Title: Uchl3, Ubiquitin carboxyl-terminal hydrolase isozyme L3 in Mus musculus

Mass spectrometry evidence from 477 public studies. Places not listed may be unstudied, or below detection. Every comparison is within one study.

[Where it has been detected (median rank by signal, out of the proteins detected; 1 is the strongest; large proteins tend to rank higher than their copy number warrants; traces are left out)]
* pancreatic cancer organoids; no. 320 of 5100 (1 study)
* morula; no. 310 of 4300 (2 studies, 230 to 380)
* sperm; no. 330 of 4600 (2 studies, 200 to 460)
* small cell lung cancer cells; no. 370 of 5700 (1 study)
* neural stem cells; no. 650 of 6200 (2 studies, 410 to 900)
* thymus; no. 750 of 7800 (3 studies, 410 to 1200)
* mast cells; no. 730 of 6600 (1 study)
* IMG microglial cells; no. 800 of 7700 (2 studies, 620 to 970)
* T cells; no. 830 of 7400 (1 study)
* heart left ventricle; no. 700 of 5000 (3 studies, 690 to 3600)
* pancreas; no. 820 of 7000 (3 studies, 480 to 1600)
* posterior presomitic mesoderm; no. 850 of 7400 (1 study)
* Ba/F3 cells; no. 700 of 4900 (1 study)
* saliva; no. 520 of 2700 (1 study)
* embryonic cerebral cortex; no. 790 of 6200 (2 studies, 700 to 870)
* pluripotent stem cells; no. 840 of 7000 (1 study)
* RAW264.7 cells (Mus musculus with Streptococcus suis); no. 540 of 2800 (1 study)
* quadriceps muscle; no. 660 of 4200 (2 studies, 640 to 680)
* oocytes; no. 460 of 2000 (6 studies, 190 to 1000)
* late 2-cell embryo; no. 740 of 5200 (2 studies, 320 to 1200)
* frontal cortex; no. 700 of 4200 (3 studies, 550 to 920)
* neuroblastoma tumor; no. 980 of 8200 (2 studies, 650 to 1300)
* anterior presomitic mesoderm; no. 940 of 7500 (1 study)
* testis; no. 830 of 5800 (6 studies, 160 to 1100)
* stomach; no. 960 of 7700 (3 studies, 880 to 1400)
* cortical neurons; no. 820 of 5500 (5 studies, 730 to 1400)
* somites; no. 970 of 7500 (1 study)
* activated B cells; no. 990 of 7800 (2 studies, 910 to 1100)
* bone marrow inflammatory monocytes; no. 950 of 6700 (1 study)
* MII oocytes; no. 840 of 5200 (2 studies, 330 to 1400)
* BV-2 cells; no. 930 of 6100 (2 studies, 640 to 1200)
* right ventricle; no. 810 of 4600 (3 studies, 590 to 2600)
* CD8 T cells; no. 990 of 6700 (7 studies, 740 to 2300)
* cerebral cortex; no. 980 of 6500 (6 studies, 750 to 2000)
* late 1-cell embryo; no. 900 of 5200 (2 studies, 360 to 1400)
* BMA3.1A7 cells; no. 950 of 5500 (1 study)
* Hepa 1-6 cells; no. 1000 of 6100 (2 studies, 770 to 1200)
* paw skin; no. 1100 of 6900 (2 studies, 900 to 1300)
* spinal cord; no. 960 of 5400 (2 studies, 790 to 1100)
* olfactory bulb; no. 920 of 4800 (2 studies, 860 to 980)
* embryonic stem cells; no. 950 of 5000 (13 studies, middle half 720 to 1400)
* RAW264.7 cells; no. 980 of 5300 (3 studies, 760 to 1200)
* spleen; no. 1000 of 6000 (12 studies, middle half 870 to 1300)
* left ventricle; no. 930 of 4700 (4 studies, 530 to 2100)
* CGR8 cells; no. 1100 of 6000 (1 study)
* skeletal muscle; no. 830 of 3600 (11 studies, middle half 740 to 930)
* pancreatic epithelial cells; no. 1000 of 5400 (1 study)
* heart; no. 890 of 3800 (22 studies, middle half 710 to 1000)
* gastrocnemius muscle; no. 800 of 3100 (6 studies, 570 to 1200)
* AML12 cells; no. 1100 of 5800 (2 studies, 820 to 1400)
* C2C12 cells; no. 1200 of 7200 (1 study)
* tear fluid; no. 530 of 1300 (2 studies, 200 to 860)
* cortex; no. 1200 of 6700 (1 study)
* cerebellum; no. 1100 of 5700 (8 studies, middle half 1000 to 2000)
* E0771 cells; no. 1200 of 6000 (1 study)
* Paneth cells (Mus musculus with Salmonella enterica); no. 1000 of 4600 (1 study)
* intestine; no. 1300 of 7600 (3 studies, 620 to 2600)
* Paneth cells; no. 1000 of 4600 (1 study)
* cytotoxic T cells; no. 1300 of 6800 (3 studies, 1200 to 1400)
* blood plasma; no. 760 of 2400 (1 study)
* pancreatic cancer cells; no. 1300 of 7100 (1 study)
* B cells; no. 1300 of 7000 (2 studies, 820 to 1800)
* forearm bone; no. 1200 of 6400 (1 study)
* muscle satellite cells; no. 810 of 2700 (1 study)
* muscle; no. 930 of 3500 (2 studies, 830 to 1000)
* forebrain excitatory neurons; no. 1100 of 4700 (1 study)
* soleus muscle; no. 910 of 3300 (6 studies, 360 to 1400)
* blastocyst; no. 1100 of 5200 (2 studies, 740 to 1500)
* adipose tissue; no. 1300 of 6500 (1 study)
* cultured hippocampal neurons; no. 1100 of 4400 (1 study)
* hypothalamus; no. 1300 of 6200 (6 studies, 580 to 2200)
* Neuro-2a cells; no. 1200 of 5200 (2 studies, 920 to 1400)
* Pfa1 cells; no. 1000 of 4100 (1 study)
* naive CD4+ T cells; no. 800 of 2300 (2 studies, 730 to 870)
* striatum; no. 1300 of 6100 (6 studies, 810 to 2000)
* pelvis; no. 1300 of 6100 (1 study)
* large intestine; no. 1400 of 7300 (1 study)
* spinal cord stem cell cultures; no. 1500 of 7700 (1 study)
* T-cell blasts; no. 1100 of 4100 (1 study)
* mini-oocytes; no. 1300 of 6000 (1 study)
* brain; no. 1200 of 5300 (28 studies, middle half 940 to 1500)
* lung fibroblasts; no. 1400 of 7100 (1 study)
* gonadal adipose tissue; no. 1400 of 6400 (1 study)
* hippocampus; no. 1200 of 4800 (30 studies, middle half 820 to 1400)
* hematopoietic stem cells; no. 690 of 1500 (3 studies, 520 to 2800)
* femur; no. 1400 of 6200 (1 study)
* fetal liver HSPCs; no. 1100 of 3800 (1 study)
* 3T3-L1 adipocytes; no. 990 of 3000 (1 study)
* lung adenocarcinoma cells; no. 1400 of 5500 (1 study)
* thalamus; no. 1700 of 8800 (1 study)
* astrocytes; no. 1500 of 6800 (2 studies, 1100 to 1900)
* lens; no. 1000 of 3100 (2 studies)
* Th2 cells; no. 1500 of 7100 (1 study)
* nucleus accumbens; no. 1100 of 3400 (2 studies, 1000 to 1200)
* colon; no. 1200 of 4100 (8 studies, middle half 970 to 1700)
* sciatic nerve; no. 1400 of 5500 (4 studies, 1000 to 1800)
* embryonic fibroblasts; no. 1400 of 5500 (15 studies, middle half 1100 to 1600)
* bone marrow; no. 1500 of 6200 (3 studies, 1300 to 1600)
* extensor digitorum longus muscle; no. 1100 of 3400 (2 studies)
* lens fiber cells; no. 900 of 2300 (1 study)
* ovary; no. 1600 of 6900 (2 studies, 1300 to 1800)
* jejunum; no. 1600 of 6700 (2 studies, 1100 to 2000)
* primary neurons; no. 1800 of 9200 (1 study)
* alveolar type 2 cells; no. 1200 of 3700 (1 study)
* full-grown oocytes; no. 1300 of 4200 (1 study)
* immortalized bone marrow-derived macrophages; no. 1400 of 4800 (4 studies, 730 to 2000)
* cardiac outflow tract; no. 1600 of 6200 (1 study)
* ML-1 cells; no. 1700 of 7000 (1 study)
* gastruloids; no. 1300 of 4400 (1 study)
* intestinal organoids; no. 1500 of 5300 (2 studies, 1100 to 1800)
* retina; no. 1300 of 4500 (10 studies, middle half 1200 to 2100)
* corpus callosum; no. 1400 of 5100 (2 studies, 1300 to 1600)
* reticulocytes; no. 910 of 2000 (1 study)
* microglia; no. 1500 of 5600 (8 studies, middle half 1100 to 1800)
* cardiomyocytes; no. 880 of 1800 (3 studies, 860 to 1000)
* submandibular gland; no. 1300 of 3900 (1 study)
* Y1 cells; no. 1200 of 3400 (1 study)
* immortalized macrophages; no. 1500 of 4900 (1 study)
* cortical GFP-negative cells; no. 1300 of 3900 (2 studies, 1300 to 1400)
* N9 microglia; no. 1700 of 6300 (1 study)
* kidney; no. 1600 of 5700 (21 studies, middle half 1400 to 2100)
* hepatoma cells; no. 2000 of 8600 (1 study)
* prostate; no. 1200 of 3100 (2 studies, 1100 to 1300)
* small intestine; no. 1700 of 6000 (2 studies, 830 to 2600)
* muscle-tendon junction; no. 1300 of 3400 (1 study)
* cecum; no. 1400 of 4200 (1 study)
* macrophages; no. 1600 of 5500 (2 studies, 1600 to 1700)
* tibialis anterior muscle; no. 990 of 2000 (3 studies, 980 to 1200)
* brown adipose tissue; no. 1700 of 6000 (5 studies, 1400 to 2800)
* liver; no. 1600 of 5300 (57 studies, middle half 1300 to 1900)
* γδT17 cells; no. 1800 of 6100 (1 study)
* subcutaneous white adipose tissue; no. 1800 of 6100 (3 studies, 1500 to 1800)
* hippocampal neurons; no. 2000 of 8000 (1 study)
* kidney glomerulus; no. 2100 of 8800 (1 study)
* LSK hematopoietic stem and progenitor cells; no. 880 of 1500 (1 study)
* skin; no. 1200 of 2700 (3 studies, 810 to 1200)
* bone marrow-derived macrophages; no. 1800 of 6200 (7 studies, 1200 to 2800)
* hepatocytes; no. 1700 of 5300 (4 studies, 340 to 3600)
* embryo head; no. 2000 of 7400 (1 study)
* motor cortex; no. 1100 of 2100 (1 study)
* spinal cord neural stem cells; no. 1700 of 5400 (1 study)
* calvaria; no. 1600 of 4600 (1 study)
* lung; no. 2000 of 6500 (12 studies, middle half 1700 to 2400)
* glomeruli; no. 2400 of 9700 (1 study)
* colon epithelial cells; no. 2000 of 6800 (3 studies, 2000 to 2500)
* gonadal white adipocytes; no. 2200 of 7600 (1 study)
* NIH-3T3 cells; no. 2000 of 6200 (4 studies, 1600 to 2700)
* gastric epithelial cells; no. 1700 of 4400 (1 study)
* cerebrospinal fluid; no. 1300 of 2500 (2 studies, 1100 to 1500)
* induced regulatory T cells; no. 1600 of 3800 (1 study)
* sublingual gland; no. 1600 of 3900 (1 study)
* monocytic MDSCs; no. 1100 of 1900 (1 study)
* B16-F10 cells; no. 2300 of 7400 (1 study)
* prefrontal cortex; no. 2000 of 5500 (2 studies, 1500 to 2500)
* NSC-34 cells; no. 2200 of 6300 (1 study)
* glomerulus; no. 2300 of 7400 (2 studies, 1600 to 3100)
* muscle stem cells; no. 2100 of 5900 (2 studies, 1900 to 2300)
* epididymal white adipose tissue; no. 2300 of 6700 (2 studies, 2000 to 2600)
* midbrain; no. 2000 of 5100 (1 study)
* tendon; no. 1700 of 3600 (1 study)
* kidney medullary cells; no. 1800 of 4200 (1 study)
* dorsal root ganglion; no. 2500 of 7900 (3 studies, 2500 to 3000)
* primary myoblasts; no. 2200 of 6000 (1 study)
* C2C12 myotubes; no. 2100 of 5400 (2 studies, 1300 to 2900)
* Th17 cells; no. 2000 of 4600 (2 studies, 1000 to 3000)
* intestinal epithelial cells; no. 2500 of 7300 (1 study)
* spinal cord macrophages; no. 2700 of 8400 (1 study)
* lung tumor-derived cells; no. 1200 of 1800 (1 study)
* mIMCD-3 cells; no. 2100 of 5100 (2 studies, 1800 to 2400)
* TtT/GF cells; no. 1300 of 2000 (1 study)
* GT1-7 cells; no. 1800 of 3700 (1 study)
* MIN6 cells; no. 2800 of 8300 (1 study)
* MH22a cells; no. 2500 of 6300 (1 study)
* granulosa cells; no. 1800 of 3200 (1 study)
* aorta; no. 2100 of 4400 (3 studies, 1600 to 2100)
* podocytes; no. 2700 of 7400 (1 study)
* kidney tubules; no. 2500 of 6100 (2 studies, 2400 to 2600)
* cortical thymic epithelial cells; no. 1800 of 2900 (1 study)
* circle of Willis; no. 2100 of 4000 (1 study)
* pancreatic islets; no. 3000 of 8400 (3 studies, 1300 to 3100)
* brain endothelial cells; no. 2500 of 5800 (2 studies, 2100 to 2900)
* CLU177 cells; no. 2100 of 4100 (1 study)
* hippocampal graft (Homo sapiens with Mus musculus); no. 2900 of 7600 (1 study)
* MEF cells; no. 2400 of 5100 (1 study)
* cortical astrocytes; no. 2800 of 6500 (1 study)
* visceral adipose tissue; no. 2800 of 6300 (2 studies, 2200 to 3400)
* blood basophils; no. 2200 of 3700 (1 study)
* lineage-negative bone marrow cells; no. 2200 of 4000 (1 study)
* leukemia stem cells; no. 2800 of 6100 (2 studies, 2100 to 3400)
* subcutaneous adipose tissue; no. 2900 of 6200 (2 studies, 2100 to 3800)
* fibroblasts; no. 3300 of 7900 (1 study)
* colon (Mus musculus with Citrobacter rodentium); no. 2700 of 4700 (1 study)
* J774A.1 cells; no. 3100 of 5900 (1 study)
* liver endothelial cells; no. 2600 of 4100 (1 study)
* small intestine epithelium; no. 2700 of 4200 (2 studies, 2500 to 2900)
* nucleus pulposus; no. 2900 of 4300 (1 study)
* tenocytes; no. 3500 of 6200 (1 study)
* blood myeloid cells; no. 3800 of 6000 (1 study)
* colon epithelium (Mus musculus with Citrobacter rodentium); no. 4200 of 6300 (1 study)
* thoracic aorta; no. 5100 of 7900 (1 study)

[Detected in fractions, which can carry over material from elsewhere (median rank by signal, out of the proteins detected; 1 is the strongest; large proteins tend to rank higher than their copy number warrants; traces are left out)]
* MC38 cells, culture medium; no. 250 of 1800 (1 study)
* triceps brachii muscle, soluble fraction; no. 200 of 720 (1 study)
* hippocampus, cytosol; no. 700 of 7800 (1 study)
* bone marrow, cytoplasm; no. 700 of 7300 (1 study)
* pancreatic cancer cells, culture medium; no. 460 of 2800 (1 study)
* MH-S cells, extracellular vesicles; no. 590 of 4300 (1 study)
* cerebral cortex, cytosol; no. 840 of 8200 (1 study)
* cortical neuron neurites, neurites; no. 650 of 4500 (1 study)
* bone marrow neutrophils, neutrophil extracellular traps; no. 690 of 4600 (1 study)
* skeletal muscle, soluble fraction; no. 570 of 3100 (1 study)
* embryonic stem cells, nucleus; no. 700 of 4200 (1 study)
* C2C12 cells, cytoplasm; no. 1000 of 6900 (1 study)
* bone marrow neutrophils, neutrophil extracellular traps (Mus musculus with SFTS virus); no. 920 of 4200 (1 study)
* mesothelial cells, cytosol; no. 920 of 4200 (1 study)
* hepatic stellate cells, cytosol; no. 910 of 3100 (1 study)
* T-cell blasts, T-cell immunological synaptosomes; no. 970 of 3300 (1 study)
* kidney, nuclear extract; no. 1400 of 7200 (1 study)
* liver, cytoplasm; no. 1400 of 6600 (1 study)
* brain and spinal cord, myelin; no. 1100 of 4400 (1 study)
* hippocampus, synaptosomes; no. 1500 of 6600 (2 studies, 1400 to 1700)
* cortical neuron soma, soma; no. 1400 of 5800 (1 study)
* cerebral cortex, synaptosomes; no. 1800 of 8100 (1 study)
* brain microvessels, microvascular fragments; no. 2000 of 9100 (1 study)
* gonadal white adipocytes, culture medium; no. 2000 of 6900 (1 study)
* embryonic stem cells, chromatin; no. 2200 of 7900 (1 study)

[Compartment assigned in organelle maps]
* cytosol; E14TG2a cells
* cytoplasm; liver

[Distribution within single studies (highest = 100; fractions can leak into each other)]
* thymus 100, spleen 82, lung 22, kidney 12
* 4-cell embryo 100, MII oocytes 86, late 2-cell embryo 85, morula 84, down to blastocyst 39
* heart 100, skeletal muscle 70, brain 50, stomach 48, down to lung 22
* paw skin 100, sciatic nerve 97, dorsal spinal cord 97, dorsal root ganglion 32
* fractions of neural stem cells: cytosol 100, whole 51, nucleus 7

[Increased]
* day 3 vs day 0 of reprogramming, wild-type — mouse embryonic fibroblasts and early iPSC colonies during reprogramming with Yamanaka factors — 3.6-fold (n=3)
* day 3 vs day 0 of reprogramming, CYLD-deficient — mouse embryonic fibroblasts and early iPSC colonies during reprogramming with Yamanaka factors — 8.7-fold (n=3)
* high-fat diet-induced obesity vs chow-fed control — inguinal white adipose tissue of adult male C57BL/6J mice — 1.5-fold (n=5)
* valinomycin with oleic acid vs valinomycin alone — mouse NIH-3T3 fibroblasts — 1.7-fold (n=3)
* DMXAA (4 h) vs DMSO — serum-free conditioned medium of mouse RAW264.7 macrophage cells — 1.6-fold (n=3)

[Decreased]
* LPS and IL-4 (24 h) vs naive — CD19+ B cells sorted from lymph nodes of adult C57BL/6 mice — 2.6-fold (n=3)
* TLR9 ligand added vs none, in wild-type B cells stimulated with anti-IgM and anti-CD40 — splenic CD23+ B cells from mice, purified and stimulated in vitro — 1.3-fold (n=4)
* 3 months vs 1 month old, wild type — crude synaptic vesicle fraction from brains of mice — 1.7-fold (n=3)
* CD3/CD28 stimulation for 48 h vs not stimulated, Foxk1 knockout — CD8+ T cells from wild-type mice — 1.6-fold (n=4)
* wild-type C. rodentium-attached cells (6 dpi) vs uninfected — EpCAM+ colonic epithelial cells sorted from distal colon of C57BL/6 mice — 1.6-fold (n=3)
* CRM12 C. rodentium-attached cells (6 dpi) vs uninfected — EpCAM+ colonic epithelial cells sorted from distal colon of C57BL/6 mice — 1.9-fold (n=3)
* C. rodentium-attached vs non-attached cells, CRM12 infection at 6 dpi — EpCAM+ colonic epithelial cells sorted from distal colon of C57BL/6 mice — 1.6-fold (n=3)
* CYLD-deficient vs wild-type, day 3 of reprogramming — mouse embryonic fibroblasts and early iPSC colonies during reprogramming with Yamanaka factors — 1.9-fold (n=3)
* CYLD-deficient vs wild-type, day 4 of reprogramming — mouse embryonic fibroblasts and early iPSC colonies during reprogramming with Yamanaka factors — 2.2-fold (n=3)
* AAV wild-type Rbm20 vs PBS, in wild-type mice — hearts of mice — 1.5-fold (n=4)
* 8F mini-oocytes (day 21) vs in vivo fully grown oocytes — oocyte-like cells (mini-oocytes) induced in culture from mouse embryonic stem cells vs fully grown oocytes collected from ovaries of mice — 2-fold (n=3)
* fluvastatin pre-treatment vs none, both LPS + IL-4 in cholesterol-free medium — splenic B cells from adult C57BL/6J mice — 2-fold (n=4)

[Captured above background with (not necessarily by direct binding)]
* TMEM192-3xHA anti-HA LysoIP vs untagged background, cells without human APOE — anti-HA lysosome immunoprecipitates from mouse Neuro-2a neuroblastoma cells — 120-fold (n=3)
* TMEM192-3xHA anti-HA LysoIP vs untagged background, cells expressing human APOE3 — anti-HA lysosome immunoprecipitates from mouse Neuro-2a neuroblastoma cells — 16-fold (n=3)

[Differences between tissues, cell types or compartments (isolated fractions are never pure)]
* MoVes vs large EVs — extracellular vesicles from mouse 4T1 breast cancer cells — 1.7-fold lower (n=3)
* brain capillary fraction vs whole brain lysate — Mus musculus — 4.5-fold lower (n=4)
* GFP-positive interneurons vs GFP-negative cells, both from sham mice — Mus musculus — 1.7-fold higher (n=6)
* dorsal spinal cord vs dorsal root ganglia — Mus musculus — 3-fold higher (n=6)
* BFP-positive vs reporter-negative cells — FACS-sorted cells from mouse embryonic stem cell-derived gastruloids — 1.5-fold higher (n=3)
* kidney vs brain — Mus musculus — 1.3-fold lower (n=2)
* kidney vs liver, ZT4 — Mus musculus nuclear extract — 2.8-fold higher (n=3)
* kidney vs liver, ZT7 — Mus musculus nuclear extract — 3.1-fold higher (n=3)
* lung vs kidney — Mus musculus — 1.6-fold higher (n=3)
* nucleus vs whole cell input — mouse neural stem cells — 6.9-fold lower (n=4)
* nucleus vs cytosol — mouse neural stem cells — 14-fold lower (n=4)
* pDC vs cDC2 — Mus musculus — 2.3-fold higher (n=4)